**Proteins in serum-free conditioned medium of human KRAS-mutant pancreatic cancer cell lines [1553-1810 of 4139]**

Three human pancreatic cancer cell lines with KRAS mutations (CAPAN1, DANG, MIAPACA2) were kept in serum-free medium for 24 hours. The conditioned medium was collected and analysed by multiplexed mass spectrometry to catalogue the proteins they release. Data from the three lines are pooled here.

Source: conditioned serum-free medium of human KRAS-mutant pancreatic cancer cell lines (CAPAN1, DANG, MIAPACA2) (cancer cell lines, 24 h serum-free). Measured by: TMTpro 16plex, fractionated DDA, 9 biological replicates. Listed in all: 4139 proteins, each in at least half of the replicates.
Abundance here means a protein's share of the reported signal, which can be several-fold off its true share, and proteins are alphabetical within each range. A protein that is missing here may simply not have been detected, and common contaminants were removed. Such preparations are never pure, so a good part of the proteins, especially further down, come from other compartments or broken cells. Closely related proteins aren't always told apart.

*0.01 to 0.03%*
ACBD3
ACP1
ACTR1A
ACYP1
ADGRG1
ADRM1
AGFG1
AHCTF1
AKR1C1
AKR1C3
AMPD2
ANGPTL2
ANXA10
AP1S1
APIP
ARFGAP2
ATG3
ATOX1
B3GNT7
BAIAP2
BANF1
BLVRA
BOP1
BTF3L4
CA2
CARHSP1
CBR3
CCN3
CCNB1
CD2BP2
CD46
CD59
CDC42
CDCP1
CDH6
CDK11B
CDK2
CEP55
CETN2
CHERP
CHMP1B
CLN5
CLNS1A
CNN3
CNP
COL4A1
COMT
COX5A
CPD
CPSF7
CSNK2A2
CST6
CTR9
CXCL1
DDX3X
DERA
DIDO1
DLG1
DUSP3
DYNC1LI1
DYNC1LI2
DYNLL1
EHD4
EIF4E
EIF4EBP1
EMD
EMG1
ENOPH1
ENSEMBL:ENSBTAP00000016046 (Bos taurus) similar to fibulin-1 C isoform 1
ENSEMBL:ENSBTAP00000037665 (Bos taurus) similar to Pregnancy zone protein, partial
EPB41L1
EPHB2
EXOSC2
EXOSC7
FAM136A
FHL1
FUCA1
GALNT7
GET3
GIMAP4
GMFB
GNB2
GORASP2
GPHN
GRHPR
GTF2F1
H1-3
H2BC18
H3-7
HAPLN3
HDGFL2
HDHD2
HINT2
HK2
HMGA2
HMOX2
HSD17B4
HSPBP1
HTRA3
ICAM1
IGF2
IGSF8
IMMT
IRGQ
ISG15
ITGAV
KIF4A
KPNA4
KRT7
LARP4B
LIPG
LNPEP
LSM8
LUZP1
LYAR
MACROH2A1
MAGED2
MAN1A1
MAN1B1
MAP2K1
ME2
MFGE8
MMP7
MMUT
MOB4
MRI1
MVD
MYO1C
NAA10
NAGK
NCAPH
NDUFAB1
NIFK
NOL7
NOP58
NPEPL1
NUP50
OGFR
OLFML2A
OSTF1
OXSR1
P4HA1
PAFAH1B2
PAPPA
PAPSS1
PCK2
PCSK1N
PDCD10
PDCD6
PDCL3
PDGFD
PHF6
PHPT1
PIN1
PIN4
PINX1
PKP3
PLAUR
PMM2
PNN
PNPO
POLR1C
POLR2B
POR
PPIC
PPP1CA
PPP1R8
PPP6R3
PQBP1
PRNP
PROS1
PRPF3
PRPS2
PRSS2
PSMB8
PSMB9
PTPN12
PUDP
Q1RMK2 (Bos taurus) IGHM protein
QNG1
RAB14
RAB1B
RAB2A
RAB6A
RAC1
RAP1GDS1
RBBP4
RBM10
RBM22
REEP5
RIDA
RPAP3
RPL22
RPL36
RPS27A
RRM2
RRP15
RRS1
RTF1
RTN4
S100A16
S100P
SCP2
SCRIB
SDHA
SERPINB8
SF3A2
SF3B4
SF3B6
SKIC8
SNAP23
SNRNP40
SNRPB2
SNRPE
SNU13
SNX3
SNX6
SON
SPINT2
SRPK1
SRSF4
STAG2
STAM
STAMBP
SUCLG2
TCEAL4
TIMM9
TIPRL
TK1
TNFRSF1A
TNPO3
TOMM34
TOP2B
TOR1B
TRA2A
TRIP10
TRIP12
TRIR
TTC1
TUBB4B
UBE2C
UBFD1
UBL4A
UBQLN1
UFM1
UROD
USP15
UXS1
VAMP8
WDR44
WDR77
WFDC2
WIPF2
XRCC1
YBX3
YKT6
ZC3H11A
ZNF638